Toxoplasma gondii TGGT1_270510 (asparagine--tRNA ligase)

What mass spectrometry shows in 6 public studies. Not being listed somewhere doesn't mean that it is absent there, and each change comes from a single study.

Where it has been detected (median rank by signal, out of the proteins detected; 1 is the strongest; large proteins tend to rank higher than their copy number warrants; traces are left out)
tachyzoites  no. 29 of 4400 (3 studies, 24 to 39)
cultured cells  no. 29 of 2600 (1 study)

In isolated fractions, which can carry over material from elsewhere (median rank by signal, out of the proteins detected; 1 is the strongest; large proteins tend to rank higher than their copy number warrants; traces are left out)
tachyzoites, ectosomes  no. 8 of 230 (1 study)
tachyzoites, exosomes  no. 67 of 320 (1 study)

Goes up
cultured human cells | Toxoplasma gondii infection vs uninfected | 100-fold (n=6)